## Splicing factor 45 (Rbm17) in Mus musculus (entries 1 to 156 of 312)

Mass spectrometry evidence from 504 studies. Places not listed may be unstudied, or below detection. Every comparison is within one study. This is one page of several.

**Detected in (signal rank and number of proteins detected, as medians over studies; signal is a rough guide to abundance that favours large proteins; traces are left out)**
- mammary xenograft tumor (Homo sapiens with Mus musculus) [rank 260 of 8100 (1 study)]
- γδT17 cells [rank 370 of 6100 (1 study)]
- lymph node T cells [rank 710 of 7000 (1 study)]
- Pfa1 cells [rank 540 of 4100 (1 study)]
- pluripotent stem cells [rank 860 of 7000 (1 study)]
- colon epithelium (Mus musculus with Citrobacter rodentium) [rank 820 of 6300 (1 study)]
- orthotopic ovarian tumor [rank 350 of 930 (1 study)]
- CGR8 cells [rank 910 of 6000 (1 study)]
- liver sinusoidal endothelial cells [rank 950 of 6500 (1 study)]
- blood progenitor cells [rank 1100 of 8300 (1 study)]
- lung adenocarcinoma cells [rank 950 of 5500 (1 study)]
- forebrain excitatory neurons [rank 870 of 4700 (1 study)]
- spermatocytes [rank 1100 of 7000 (1 study)]
- ML-1 cells [rank 1100 of 7000 (1 study)]
- neocortex [rank 1000 of 5100 (1 study)]
- B cells [rank 1100 of 6000 (3 studies, 1000 to 1300)]
- cerebral microvessels [rank 680 of 2300 (1 study)]
- head [rank 1100 of 5800 (1 study)]
- embryo head [rank 1200 of 7400 (1 study)]
- B16-F10 cells [rank 1300 of 7400 (1 study)]
- spleen B cells [rank 1100 of 5900 (2 studies, 1100 to 1200)]
- T cells [rank 1100 of 5100 (4 studies, 860 to 1400)]
- pre-B cells [rank 840 of 3000 (2 studies, 830 to 840)]
- CD8+ T cells [rank 1200 of 6500 (14 studies, middle half 1000 to 1400)]
- embryonic stem cells [rank 1100 of 4900 (26 studies, middle half 890 to 1200)]
- bone marrow pro/pre-B cells [rank 1000 of 4200 (1 study)]
- Hoxb8-FL cells [rank 800 of 2600 (1 study)]
- femur [rank 1300 of 6200 (1 study)]
- activated CD4+ T cells [rank 1100 of 4600 (2 studies, 780 to 1400)]
- tenocytes [rank 1300 of 6200 (1 study)]
- E0771 cells [rank 1200 of 6000 (1 study)]
- somites [rank 1400 of 7500 (1 study)]
- inhibitory forebrain neurons [rank 1000 of 3800 (1 study)]
- preMegE bone marrow progenitors [rank 1100 of 4200 (1 study)]
- LLC cells [rank 1200 of 5500 (1 study)]
- leukemia stem cells [rank 1300 of 6100 (2 studies)]
- neural progenitor cells [rank 1200 of 4600 (2 studies, 970 to 1300)]
- activated B cells [rank 1500 of 7800 (2 studies, 1200 to 1800)]
- preCFU-E bone marrow progenitors [rank 1100 of 4400 (1 study)]
- posterior presomitic mesoderm [rank 1500 of 7400 (1 study)]
- anterior presomitic mesoderm [rank 1500 of 7500 (1 study)]
- trachea [rank 610 of 1300 (1 study)]
- KP-1 cells [rank 1000 of 3600 (1 study)]
- pelvis [rank 1400 of 6100 (1 study)]
- CD4+ T cells [rank 1500 of 7100 (7 studies, 1000 to 1700)]
- microglia [rank 1400 of 6100 (8 studies, middle half 990 to 2100)]
- gastruloids [rank 1300 of 5000 (1 study)]
- neural stem cells [rank 1100 of 4000 (3 studies, 760 to 1600)]
- kidney medullary cells [rank 1200 of 4200 (1 study)]
- mIMCD-3 cells [rank 1300 of 5100 (2 studies)]
- cytotoxic T cells [rank 1500 of 6600 (5 studies, 1200 to 1700)]
- forearm bone [rank 1500 of 6400 (1 study)]
- spinal cord stem cell cultures [rank 1300 of 4900 (1 study)]
- spinal cord macrophages [rank 1700 of 8400 (1 study)]
- MutuDC cells [rank 1500 of 6400 (1 study)]
- neuroblastoma tumor [rank 1700 of 8200 (2 studies, 1600 to 1800)]
- round spermatids [rank 1500 of 6100 (2 studies, 1000 to 2000)]
- Neuro-2a cells [rank 1600 of 6900 (3 studies, 1400 to 1600)]
- spermatogonia [rank 1500 of 5900 (2 studies, 1400 to 1600)]
- marginal zone B cells [rank 1400 of 4900 (1 study)]
- splenic marginal zone B cells [rank 1400 of 4900 (1 study)]
- natural killer cells [rank 1300 of 4600 (2 studies, 930 to 1700)]
- naive CD8+ T cells [rank 1400 of 4700 (2 studies, 1000 to 1700)]
- activated splenocytes [rank 1400 of 5000 (1 study)]
- B16 cells [rank 1500 of 5600 (1 study)]
- macrophages [rank 1500 of 5500 (2 studies, 1100 to 1900)]
- IMG microglial cells [rank 1800 of 7700 (2 studies, 1600 to 2000)]
- primary neurons [rank 2000 of 9200 (1 study)]
- peritoneal exudate cells [rank 1400 of 4700 (1 study)]
- immortalized macrophages [rank 1400 of 4900 (1 study)]
- MH22a cells [rank 1600 of 6300 (1 study)]
- retinal progenitor cells [rank 1400 of 4700 (1 study)]
- BMA3.1A7 cells [rank 1500 of 5500 (1 study)]
- J774A.1 cells [rank 1600 of 5900 (1 study)]
- LM3 cells [rank 1600 of 5800 (1 study)]
- Th17 cells [rank 1400 of 4600 (2 studies, 1300 to 1600)]
- thymus [rank 1900 of 7900 (2 studies, 1400 to 2400)]
- embryonic fibroblasts [rank 1600 of 5500 (23 studies, middle half 1400 to 1800)]
- skin fibroblasts [rank 1600 of 5400 (1 study)]
- pancreatic cancer organoids [rank 1500 of 5100 (1 study)]
- small cell lung cancer cells [rank 1600 of 5700 (1 study)]
- CLU177 cells [rank 1400 of 4100 (1 study)]
- intestine [rank 1900 of 7600 (3 studies, 1100 to 2900)]
- hematopoietic progenitor cells [rank 1800 of 6600 (1 study)]
- neural retina [rank 1700 of 6200 (2 studies, 1600 to 1800)]
- colon epithelial cells [rank 1700 of 5800 (4 studies, 1600 to 1800)]
- immortalized bone marrow-derived macrophages [rank 1500 of 4400 (5 studies, 650 to 1700)]
- podocytes [rank 1900 of 7400 (1 study)]
- blastocyst [rank 1500 of 4400 (3 studies, 790 to 2200)]
- cortical projection neurons [rank 840 of 1400 (1 study)]
- iKras PDAC cells [rank 1600 of 5100 (1 study)]
- primary myoblasts [rank 1600 of 5000 (2 studies, 1200 to 2000)]
- Ba/F3 cells [rank 1600 of 4900 (3 studies, 1100 to 2500)]
- mast cells [rank 1800 of 6600 (1 study)]
- astrocytes [rank 1900 of 6800 (2 studies, 1500 to 2300)]
- AML cells [rank 1700 of 5600 (1 study)]
- MEF cells [rank 1600 of 5100 (1 study)]
- KPK cells [rank 1400 of 3700 (1 study)]
- pancreatic cancer cells [rank 1900 of 7100 (1 study)]
- Hoxb8 progenitor cells [rank 1600 of 4800 (1 study)]
- BV-2 cells [rank 1800 of 6100 (4 studies, 1200 to 2200)]
- hepatocytes [rank 1900 of 6600 (3 studies, 1700 to 3000)]
- bone marrow neutrophils [rank 1500 of 4000 (3 studies, 1300 to 1900)]
- T-cell blasts [rank 1500 of 4100 (1 study)]
- RAW264.7 cells [rank 1700 of 5100 (4 studies, 1200 to 1900)]
- fibroblasts [rank 1900 of 6400 (2 studies, 1800 to 2000)]
- muscle stem cells [rank 1800 of 5900 (2 studies, 1500 to 2200)]
- intestinal epithelial cells [rank 2000 of 7300 (1 study)]
- spinal cord neural stem cells [rank 1800 of 5400 (1 study)]
- GT1-7 cells [rank 1600 of 4200 (1 study)]
- testis [rank 1900 of 5900 (7 studies, 1600 to 2400)]
- dentate gyrus granule cell layer [rank 1500 of 3700 (1 study)]
- spleen [rank 2100 of 7000 (10 studies, middle half 1900 to 2400)]
- naive CD4+ T cells [rank 1600 of 3800 (3 studies, 1500 to 2100)]
- lineage-negative bone marrow cells [rank 1600 of 4000 (1 study)]
- ovary [rank 2100 of 6900 (2 studies, 1700 to 2500)]
- paw skin [rank 2100 of 6900 (2 studies, 2000 to 2300)]
- calvaria [rank 1700 of 4600 (1 study)]
- muscle satellite cells [rank 1300 of 2700 (1 study)]
- NIH-3T3 cells [rank 1900 of 5300 (6 studies, 1000 to 2300)]
- large intestine [rank 2300 of 7300 (1 study)]
- splenic red pulp macrophages [rank 2100 of 6400 (1 study)]
- lung neutrophils [rank 1700 of 4000 (2 studies, 1300 to 2100)]
- embryonic cerebral cortex [rank 2100 of 6200 (2 studies, 1600 to 2600)]
- embryo [rank 2000 of 5400 (2 studies, 1200 to 2800)]
- bone marrow [rank 2400 of 7600 (2 studies, 2000 to 2700)]
- pancreatic epithelial cells [rank 2000 of 5400 (1 study)]
- Th2 cells [rank 2300 of 7200 (2 studies, 2200 to 2400)]
- diaphragm [rank 2100 of 6100 (1 study)]
- blood basophils [rank 1700 of 3700 (1 study)]
- retina [rank 1800 of 4500 (10 studies, middle half 1300 to 2300)]
- cardiac outflow tract [rank 2200 of 6200 (1 study)]
- glomerulus [rank 2200 of 6200 (4 studies, 1700 to 3600)]
- intestinal organoids [rank 1900 of 4600 (3 studies, 1800 to 2100)]
- RIL-175 cells [rank 1200 of 1900 (1 study)]
- bone marrow-derived macrophages [rank 2200 of 6200 (7 studies, 1500 to 3300)]
- spleen T cells [rank 1600 of 3300 (1 study)]
- cortical GFP-negative cells [rank 1800 of 3900 (2 studies, 1600 to 2000)]
- C2C12 cells [rank 2200 of 6100 (2 studies, 1900 to 2600)]
- cortical neurons [rank 2200 of 5800 (6 studies, 1200 to 3600)]
- induced regulatory T cells [rank 1800 of 3800 (1 study)]
- peritoneal mast cells [rank 2000 of 4700 (1 study)]
- Hoxb8-derived macrophages [rank 2100 of 5100 (2 studies, 1900 to 2300)]
- cultured microglia [rank 2500 of 7000 (1 study)]
- renal proximal tubule cells [rank 1300 of 2000 (1 study)]
- lung tumor-derived cells [rank 1300 of 1800 (1 study)]
- bEnd.3 cells [rank 2200 of 5300 (2 studies, 1900 to 2400)]
- bone marrow monocytes [rank 1900 of 4100 (1 study)]
- cerebral cortex [rank 2500 of 6800 (7 studies, 800 to 4000)]
- AML12 cells [rank 1900 of 4100 (3 studies, 1800 to 2300)]
- pancreatic islets [rank 2600 of 7200 (4 studies, 2000 to 2800)]
- intestinal crypts [rank 1900 of 3800 (2 studies, 1700 to 2100)]
- gonadal adipose tissue [rank 2500 of 6400 (1 study)]
- fetal liver HSPCs [rank 1900 of 3800 (1 study)]
- epididymal white adipose tissue [rank 2400 of 6200 (3 studies, 2000 to 3500)]
- tendon [rank 1900 of 3600 (1 study)]